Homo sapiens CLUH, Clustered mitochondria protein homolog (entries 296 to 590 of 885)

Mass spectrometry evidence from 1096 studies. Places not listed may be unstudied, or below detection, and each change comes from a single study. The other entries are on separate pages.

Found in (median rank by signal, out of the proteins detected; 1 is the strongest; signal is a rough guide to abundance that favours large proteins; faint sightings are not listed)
- fibroblasts (Homo sapiens with Murine respirovirus)  #1700 of 7300 (1 study)
- HEK293T cells (Homo sapiens with Severe acute respiratory syndrome coronavirus 2)  #1500 of 5200 (1 study)
- MOLT-4 cells  #1500 of 5600 (2 studies, 730 to 2300)
- HCT-15 cells  #1600 of 5900 (2 studies, 640 to 2500)
- NT2-D1 cells  #1400 of 4800 (1 study)
- T cells  #1300 of 4200 (6 studies, 380 to 3300)
- HaCaT cells  #1300 of 3900 (7 studies, 580 to 1700)
- bronchial epithelial cells (Homo sapiens with Severe acute respiratory syndrome coronavirus 2)  #1500 of 5400 (1 study)
- BT12 cells  #1000 of 2400 (1 study)
- T47D cells  #1400 of 4300 (8 studies, middle half 1100 to 1700)
- Calu-3 cells  #1800 of 7400 (2 studies, 1400 to 2200)
- triple-negative breast cancer cells  #1000 of 2300 (1 study)
- adipose-derived stem cells  #1200 of 3100 (1 study)
- HFFF-TERT fibroblasts (Homo sapiens with human cytomegalovirus)  #1600 of 5800 (1 study)
- adipocytes  #1300 of 3700 (2 studies, 520 to 2000)
- IMR-32 cells  #1200 of 3200 (1 study)
- urothelial tumoroids  #1300 of 3800 (1 study)
- HFFF2 cells  #1700 of 6700 (1 study)
- colorectal cancer organoids  #1700 of 6200 (3 studies, 810 to 1900)
- OPM-2 cells  #1900 of 8100 (1 study)
- 451Lu cells  #1300 of 4000 (1 study)
- left atrium  #1500 of 5300 (1 study)
- enteroids  #1700 of 6300 (1 study)
- SUIT-2 cells  #1100 of 2500 (1 study)
- SaOS-2 cells  #1600 of 5400 (2 studies, 1400 to 1700)
- granulosa cells  #1500 of 4600 (3 studies, 1400 to 2000)
- ECRF24 cells  #1200 of 3300 (1 study)
- testis  #1600 of 5700 (1 study)
- bone marrow plasma cells  #1700 of 5900 (1 study)
- kidney  #1400 of 4200 (4 studies, 800 to 1700)
- MCF10A cells  #1500 of 4500 (10 studies, middle half 980 to 1700)
- QBI-293 cells  #1800 of 7000 (1 study)
- RD cells  #1900 of 7700 (2 studies, 1700 to 2100)
- KM12SM cells  #1800 of 6700 (1 study)
- right atrium  #1600 of 5200 (2 studies, 1500 to 1700)
- hepatocytes  #1300 of 3500 (7 studies, 770 to 1900)
- prostate cancer cells  #2000 of 8400 (2 studies, 1400 to 2700)
- adrenal gland  #1800 of 6900 (2 studies, 1700 to 2000)
- iPS cells  #1400 of 3800 (4 studies, 1200 to 1800)
- OMM2.5 cells  #1300 of 3400 (1 study)
- VL-17A cells  #1700 of 6100 (1 study)
- induced neurons  #1800 of 6400 (5 studies, 1100 to 3600)
- KM12C cells  #1800 of 6800 (1 study)
- left ventricle  #1600 of 5000 (5 studies, 1300 to 2000)
- embryonic stem cells  #1900 of 7100 (6 studies, 390 to 2600)
- Purkinje cells  #1300 of 3400 (1 study)
- NIH:OVCAR-3 cells  #1600 of 4900 (1 study)
- luminal progenitor cells  #1700 of 5800 (1 study)
- NCI-H2030 cells  #1700 of 5600 (2 studies, 1400 to 2000)
- HFFF-TERT fibroblasts (Homo sapiens with Human betaherpesvirus 5)  #1900 of 7000 (2 studies, 1500 to 2300)
- bone marrow stromal stem cells  #1400 of 3700 (1 study)
- SCC-25 cells  #1300 of 3300 (1 study)
- A375R cells  #1700 of 5600 (1 study)
- OVSAHO cells  #1600 of 5000 (1 study)
- AML cells  #1700 of 5700 (3 studies, 690 to 2700)
- NCI-H660 cells  #2200 of 9500 (1 study)
- epidermis of skin equivalent  #1400 of 3700 (1 study)
- RT-112 cells  #1200 of 2600 (2 studies, 840 to 1500)
- H460 cells  #1600 of 4800 (2 studies, 1400 to 1800)
- 786-O cells  #930 of 1600 (1 study)
- RPMI-8226 cells  #1800 of 6200 (2 studies, 1300 to 2300)
- H1975 cells  #1300 of 3000 (1 study)
- hTERT RPE-1 cells  #2000 of 7100 (3 studies, 830 to 2600)
- MDA-MB-435 cells  #1000 of 2000 (1 study)
- Caki-1 cells  #1200 of 2800 (2 studies, 1200 to 1300)
- MM.1S cells  #1800 of 5600 (8 studies, middle half 1300 to 2400)
- esophagus  #1400 of 3400 (5 studies, 350 to 1700)
- iPSC-derived retinal pigment epithelium  #2000 of 7600 (1 study)
- PNT1A cells  #1700 of 5300 (1 study)
- patient-derived tumoroids  #1900 of 6600 (1 study)
- KURAMOCHI cells  #1700 of 5100 (1 study)
- neuroblastoma cells  #1200 of 2700 (2 studies, 340 to 2100)
- SK-N-BE(2) cells  #1900 of 6600 (2 studies, 1400 to 2500)
- C1R cells  #1100 of 2200 (1 study)
- mesangial cells  #2000 of 6800 (1 study)
- iPSC-derived astrocytes (Homo sapiens with JC polyomavirus)  #2100 of 7600 (1 study)
- RPE1 cells  #1700 of 4600 (3 studies, 1300 to 2800)
- OCI cells  #1300 of 2900 (1 study)
- midbrain organoids  #1900 of 6300 (1 study)
- colon goblet cells  #2000 of 6800 (1 study)
- ovarian carcinoma  #1600 of 4400 (1 study)
- pancreatic stroma  #1800 of 5300 (1 study)
- iPSC-derived cardiomyocytes  #1900 of 6200 (5 studies, 1600 to 3100)
- pancreatic neuroendocrine neoplasm  #2100 of 7000 (1 study)
- soleus muscle  #1700 of 4700 (2 studies)
- pancreatic cancer cells  #2000 of 6300 (3 studies, 660 to 2600)
- OKF6/TERT1 cells  #1600 of 4100 (1 study)
- limbal epithelial stem cells  #1600 of 4100 (1 study)
- HPAC cells  #2000 of 6100 (1 study)
- cancer-associated fibroblasts  #2000 of 6700 (2 studies, 1200 to 2900)
- LN-18 cells  #1200 of 2300 (1 study)
- neural stem cells  #2300 of 8400 (2 studies, 2200 to 2400)
- esophageal epithelium  #1300 of 2500 (1 study)
- endothelial cells  #1700 of 4300 (1 study)
- skin organoid epidermis  #2100 of 7100 (1 study)
- glioblastoma cells  #2100 of 6800 (4 studies, 610 to 2900)
- NB4 cells  #1800 of 4900 (2 studies, 1000 to 2600)
- iPSC-derived cardiomyocyte differentiation culture  #1700 of 4400 (1 study)
- placenta barrier model  #2200 of 7000 (1 study)
- CA1 region of hippocampus  #1900 of 5300 (1 study)
- SK-OV-3 cells  #1800 of 4800 (3 studies, 1400 to 1900)
- induced hepatocytes  #2000 of 5900 (1 study)
- liver sinusoidal endothelial cells  #2100 of 6800 (1 study)
- colorectal tumor  #1800 of 5100 (4 studies, 1600 to 3600)
- TT cells  #2300 of 8100 (1 study)
- Expi293F cells  #1500 of 3400 (1 study)
- iPSC-derived neurons  #2100 of 6800 (6 studies, 2000 to 3500)
- substantia nigra  #1800 of 4800 (3 studies, 870 to 2300)
- dermal lymphatic endothelial cells  #1800 of 4600 (1 study)
- right ventricle myocardium  #1300 of 2600 (1 study)
- glioblastoma stem cells  #1500 of 3400 (1 study)
- Panc 10.05 cells  #1900 of 5500 (1 study)
- blastocyst  #2000 of 5800 (1 study)
- SH-SY5Y cells  #2300 of 7500 (12 studies, middle half 1900 to 2500)
- CD4+ T cells  #2300 of 7700 (3 studies, 1100 to 2700)
- MDA-MB-415 cells  #1700 of 4000 (1 study)
- dentate gyrus  #1900 of 4900 (1 study)
- HFFF-TERT fibroblasts (Homo sapiens with Vaccinia virus)  #2200 of 6900 (2 studies, 1500 to 2900)
- iPSC-derived cardioids  #1800 of 4600 (1 study)
- lung  #2600 of 9800 (2 studies, 1400 to 3900)
- HMC3 cells  #2400 of 8100 (2 studies, 960 to 3800)
- Caki-2 cells  #1500 of 3300 (1 study)
- T24 cells  #1800 of 4400 (4 studies, 890 to 3800)
- Hs 578T cells  #2000 of 5600 (2 studies, 1300 to 2700)
- left ventricle myocardium  #1400 of 2700 (2 studies)
- cortical organoids  #2000 of 5500 (2 studies, 1500 to 2500)
- iPSC-derived cardiac cells  #2200 of 6800 (1 study)
- iPSC-derived macrophages  #2600 of 9100 (1 study)
- pancreas  #2100 of 6200 (3 studies, 1100 to 3100)
- brain endothelial cells  #2500 of 8500 (1 study)
- iPSC-derived midbrain progenitor cells  #2200 of 6700 (1 study)
- HepaRG cells  #1300 of 2300 (2 studies, 1100 to 1500)
- iPSC-derived neural cells  #2500 of 8300 (1 study)
- HFF-1 cells (Homo sapiens with Human betaherpesvirus 5)  #2000 of 5100 (1 study)
- type 1 skeletal muscle fibers  #1200 of 1900 (1 study)
- Ishikawa cells  #2000 of 5400 (2 studies, 1600 to 2400)
- type 2 skeletal muscle fibers  #1200 of 1900 (1 study)
- RD cells (Homo sapiens with Enterovirus A71)  #1400 of 2600 (1 study)
- retinal pigment epithelium  #2300 of 7100 (1 study)
- CaOV3 cells  #2000 of 5000 (1 study)
- HFFF-TERT fibroblasts  #2300 of 6900 (2 studies, 1700 to 2900)
- OVCAR-3 cells  #2600 of 8700 (2 studies, 1700 to 3500)
- COR-L24 cells  #2500 of 8500 (1 study)
- jejunal enteroids  #2300 of 6700 (1 study)
- gingival fibroblasts (Homo sapiens with Human alphaherpesvirus 1)  #2000 of 5200 (1 study)
- AMO-1 cells  #1700 of 3900 (2 studies, 1500 to 2000)
- coronary artery smooth muscle cells  #1800 of 4000 (1 study)
- lung adenocarcinoma cells  #2400 of 7100 (2 studies, 840 to 3900)
- SW1710 cells  #1400 of 2500 (1 study)
- heart  #1800 of 4300 (2 studies, 1700 to 2000)
- colon  #1900 of 4400 (6 studies, 1000 to 3000)
- prostate tumor orthograft (Homo sapiens with Mus musculus)  #1500 of 2700 (1 study)
- endometrium  #1800 of 4000 (1 study)
- RPTEC/TERT1 cells  #1500 of 2700 (1 study)
- aortic endothelial cells  #2600 of 8600 (1 study)
- SNU-387 cells  #2300 of 6300 (2 studies, 1200 to 3300)
- fibroblasts  #2300 of 6800 (5 studies, 1500 to 2600)
- neural progenitor cells  #2500 of 7300 (3 studies, 1400 to 3800)
- Huh-7 Lunet cells  #1500 of 2700 (1 study)
- melanoma  #2500 of 7300 (3 studies, 1200 to 2800)
- interventricular septum  #2100 of 5400 (1 study)
- monocyte-derived macrophages  #2200 of 5800 (2 studies)
- stem cell-derived cardiomyocyte aggregates  #1800 of 4000 (1 study)
- skin  #1900 of 4100 (6 studies, 680 to 3500)
- BxPC-3 cells  #1700 of 3300 (3 studies, 1600 to 1700)
- pancreatic islets  #2200 of 5800 (2 studies, 1100 to 3300)
- Huh7 xenograft tumor (Homo sapiens with Mus musculus)  #1900 of 4400 (1 study)
- podocytes  #1600 of 2900 (1 study)
- skeletal muscle  #1700 of 3200 (7 studies, 550 to 1800)
- colorectal adenoma  #2100 of 5200 (2 studies, 2100 to 2200)
- DAOY cells  #2300 of 5900 (2 studies, 1400 to 3200)
- MRC-5 cells  #1700 of 3500 (1 study)
- urothelial tumor cells  #1800 of 3700 (1 study)
- BE(2)-C cells  #2200 of 5400 (2 studies, 2100 to 2300)
- HCC1937 cells  #1900 of 4100 (1 study)
- lung tumor  #2300 of 5700 (4 studies, 1500 to 3300)
- perirhinal cortex  #2100 of 4900 (1 study)
- SU-DIPGXIII cells  #1500 of 2600 (1 study)
- cardiac microtissue  #1700 of 3300 (1 study)
- HUVEC  #2400 of 6500 (5 studies, 1700 to 3100)
- hepatocyte spheroids  #1700 of 3200 (3 studies, 1700 to 1800)
- HFF-1 cells  #2200 of 5400 (3 studies, 1700 to 3300)
- HMy2.C1R cells  #2700 of 7700 (1 study)
- 2102Ep cells  #1700 of 3200 (1 study)
- pericytes (Homo sapiens with Human immunodeficiency virus 1 with Severe acute respiratory syndrome coronavirus 2)  #2400 of 6500 (1 study)
- keratinocytes  #1900 of 4000 (5 studies, 1000 to 2300)
- umbilical vein endothelial cells  #2300 of 5900 (3 studies, 1300 to 2400)
- kidney endothelial cells  #2800 of 8500 (1 study)
- SK-N-BE(2)-C cells  #2100 of 4700 (1 study)
- iPSC-derived neuronal cells  #2700 of 7600 (1 study)
- IGROV1 cells  #2200 of 5200 (1 study)
- EBC-1 cells  #2600 of 7100 (1 study)
- WaGa cells (Homo sapiens with Merkel cell polyomavirus)  #2000 of 4200 (1 study)
- trophectoderm stem cells  #1700 of 3000 (1 study)
- lentoid bodies  #2900 of 8700 (1 study)
- colon mucosa  #2000 of 4100 (2 studies, 1800 to 2200)
- ERα-CALUX cells  #2100 of 4700 (1 study)
- medulloblastoma tumor  #2800 of 8300 (1 study)
- SK-N-SH cells (Homo sapiens with Severe acute respiratory syndrome coronavirus 2)  #2100 of 4600 (1 study)
- lung endothelial cells  #2900 of 8500 (1 study)
- DKFZ-BT66 cells  #2400 of 5700 (1 study)
- pericytes (Homo sapiens with Severe acute respiratory syndrome coronavirus 2)  #2500 of 6500 (1 study)
- SK-HEP-1 cells  #1900 of 3600 (1 study)
- endothelial colony forming cells  #2900 of 8300 (1 study)
- Ewing sarcoma cells  #2700 of 7300 (1 study)
- PL45 cells  #1600 of 2500 (1 study)
- low-grade serous ovarian carcinoma cell lines  #2400 of 5500 (1 study)
- N/TERT-1 keratinocytes  #2700 of 6900 (1 study)
- THP-1 macrophages  #2400 of 5500 (6 studies, 1100 to 3400)
- Hs 766T cells  #1700 of 2700 (1 study)
- pericytes  #2600 of 6500 (1 study)
- hippocampus  #2300 of 5000 (2 studies, 2100 to 2500)
- head and neck squamous cell carcinoma tumor  #3100 of 9200 (1 study)
- Capan-2 cells  #2300 of 4900 (1 study)
- intestinal epithelial cell monolayers  #2400 of 5500 (1 study)
- acute myeloid leukemia cells  #2100 of 4300 (1 study)
- transplanted colon organoids  #2300 of 4700 (1 study)
- breast tumor  #2200 of 4600 (5 studies, 1500 to 3100)
- cerebellum  #2100 of 3800 (2 studies, 2000 to 2100)
- entorhinal cortex  #2300 of 4800 (1 study)
- choroid plexus organoids  #2600 of 6300 (1 study)
- breast  #2700 of 6600 (2 studies, 1400 to 4000)
- oral squamous cell carcinoma  #2200 of 4600 (1 study)
- tumor  #2600 of 6200 (1 study)
- H226 cells  #1900 of 3100 (1 study)
- 2-cell embryo  #2600 of 6100 (1 study)
- jejunal mucosa  #2700 of 6400 (1 study)
- myocardium  #1800 of 2800 (1 study)
- brainstem organoids  #1900 of 3000 (1 study)
- brain  #2600 of 5700 (2 studies, 2500 to 2700)
- prostate cancer organoids  #2900 of 7100 (1 study)
- frontal cortex  #2200 of 4100 (3 studies, 2200 to 2400)
- BJ fibroblasts  #1700 of 2500 (1 study)
- Merkel cell carcinoma xenograft tumor (Homo sapiens with Mus musculus)  #3600 of 11000 (1 study)
- liver metastasis  #2900 of 7000 (1 study)
- ARPE-19 cells  #3200 of 8300 (1 study)
- exocrine pancreas  #2700 of 5800 (2 studies, 2500 to 2900)
- stem cell-derived islets  #2400 of 4700 (1 study)
- cardiac endothelial cells  #3200 of 8400 (1 study)
- ileum  #2100 of 3500 (1 study)
- astrocytes  #2500 of 4800 (2 studies, 1800 to 3100)
- NBL-S cells  #2200 of 3900 (1 study)
- NCI-H838 cells  #2000 of 3100 (1 study)
- OV231 cells  #3000 of 7200 (1 study)
- SF188 cells  #1900 of 2800 (1 study)
- macrophages  #2200 of 3600 (2 studies, 1800 to 2600)
- CHLA-266 cells  #1900 of 2700 (1 study)
- dental pulp stem cells  #2400 of 4400 (1 study)
- PeTa cells  #2200 of 3700 (1 study)
- medulloblastoma  #3200 of 7700 (2 studies, 2800 to 3600)
- KGN cells  #2300 of 4100 (3 studies, 2200 to 2700)
- H4 cells  #2600 of 5100 (1 study)
- high-grade glioma  #2500 of 4600 (1 study)
- cerebral cortex  #2700 of 5500 (4 studies, 1600 to 3200)
- HLE-B3 cells  #2500 of 4600 (1 study)
- blood outgrowth endothelial cells  #3400 of 8300 (1 study)
- synovial membrane  #3100 of 7000 (1 study)
- HMEC-1 cells  #2200 of 3300 (1 study)
- sperm  #3100 of 6800 (2 studies, 2100 to 4100)
- pheochromocytoma cells  #2200 of 3600 (1 study)
- THP-1 cells (Homo sapiens with Mycobacterium marinum)  #2100 of 3100 (1 study)
- astrocytes (Homo sapiens with Severe acute respiratory syndrome coronavirus 2)  #2800 of 5600 (1 study)
- nasal epithelium ALI culture (Homo sapiens with Severe acute respiratory syndrome coronavirus 2)  #2500 of 4300 (1 study)
- microglia  #3200 of 7200 (1 study)
- activated CD4+ T cells  #2200 of 3400 (1 study)
- rectal cancer  #2400 of 4000 (1 study)
- liver endothelial cells  #3500 of 8400 (1 study)
- pancreatic duct-like organoids  #2800 of 5200 (2 studies, 2600 to 3000)
- subcutaneous adipose tissue  #2400 of 3900 (1 study)
- C-28/I2 cells  #2400 of 3800 (1 study)
- IMR-90 cells  #3400 of 7500 (1 study)
- differentiated neural progenitor cells  #3000 of 5900 (1 study)
- proximal tubular epithelial cells  #3100 of 6400 (1 study)
- astrocytes (Homo sapiens with Human immunodeficiency virus 1 with Severe acute respiratory syndrome coronavirus 2)  #2900 of 5600 (1 study)
- DKFZ-BT40 cells  #3000 of 5600 (1 study)
- skin fibroblasts  #2700 of 4500 (5 studies, 820 to 5000)
- nasal epithelium ALI culture  #2600 of 4300 (1 study)
- cardiac organoids  #2900 of 5200 (2 studies, 2600 to 3200)
- peripheral blood leukocytes  #2600 of 4100 (1 study)
- temporal cortex  #2800 of 4800 (2 studies, 2500 to 3000)
- pelvis  #3000 of 5400 (1 study)
- vertebra  #3100 of 5700 (1 study)
- CD8+ CAR-T cells  #3300 of 6400 (1 study)
- meibomian gland carcinoma cells  #2600 of 3800 (1 study)
- diffuse intrinsic pontine glioma cells  #2700 of 4100 (1 study)
- germinal vesicle oocytes  #3300 of 6000 (1 study)
- myotubes  #2900 of 4800 (1 study)
- aortic smooth muscle cells  #3100 of 5300 (1 study)
- CD34+ hematopoietic stem/progenitor cells  #3600 of 7000 (1 study)
- BeWo b30 cells  #2700 of 4000 (1 study)
- iPSC-derived endothelial cells  #3500 of 6700 (1 study)
- jejunal enterocytes  #3400 of 6200 (1 study)
- iPSC-derived cortical neurons  #3200 of 5500 (2 studies, 2100 to 4300)
- cerebral organoids  #3500 of 6500 (6 studies, 1600 to 3700)
- telencephalic organoids  #3400 of 5900 (1 study)